# rump, FI21236p1, Drosophila melanogaster

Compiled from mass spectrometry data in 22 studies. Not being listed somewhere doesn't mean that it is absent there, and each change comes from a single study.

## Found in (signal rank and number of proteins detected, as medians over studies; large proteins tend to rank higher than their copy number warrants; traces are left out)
testis: rank 350 of 5700 (1 study)
trachea: rank 260 of 700 (1 study)
S2 cells (Drosophila melanogaster with Cricket paralysis virus): rank 390 of 1400 (1 study)
S2 cells: rank 420 of 1400 (1 study)
prepupa: rank 950 of 6900 (1 study)
head: rank 890 of 5300 (3 studies, 890 to 1400)
larva: rank 1100 of 5100 (2 studies, 870 to 1300)
male accessory gland: rank 610 of 1500 (1 study)
embryo: rank 670 of 1600 (1 study)
midgut: rank 740 of 1900 (2 studies, 660 to 820)
whole body: rank 1000 of 3100 (3 studies, 700 to 1200)
female reproductive tract: rank 810 of 1700 (1 study)
S2R+ cells: rank 1400 of 4200 (1 study)
flight muscle: rank 1100 of 2200 (1 study)

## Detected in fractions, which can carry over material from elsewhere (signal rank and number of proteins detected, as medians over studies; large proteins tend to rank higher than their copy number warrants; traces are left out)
embryo, nucleus: rank 91 of 3600 (1 study)
Kc167 cells, nucleus: rank 98 of 3600 (1 study)
L2-4 cells, final pellet: rank 170 of 3300 (1 study)
L2-4 cells, chromatin: rank 180 of 3400 (1 study)
embryo, nuclear matrix: rank 140 of 1300 (1 study)
S2 cells, lipid droplets: rank 290 of 4100 (1 study)
L2-4 cells, soluble nuclear extract: rank 440 of 3800 (1 study)
brain, mitochondria: rank 370 of 2000 (1 study)
L2-4 cells, cytoplasm: rank 740 of 3300 (1 study)
L2-4 cells, membranes: rank 800 of 3900 (1 study)

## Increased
salm knockdown vs wild type — indirect flight muscles of adult Drosophila melanogaster — 1.5x (n=2)
Fl(2)d knockdown vs lacZ control knockdown — Drosophila S2R+ cells — 1.7x (n=4)

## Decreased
heterozygous dilp1 mutation vs mtDNA mutator alone — whole third instar Drosophila melanogaster larvae — 1.6x (n=4)

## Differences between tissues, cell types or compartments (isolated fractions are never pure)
jump muscle vs flight muscle — Drosophila melanogaster — 1.7x higher (n=2)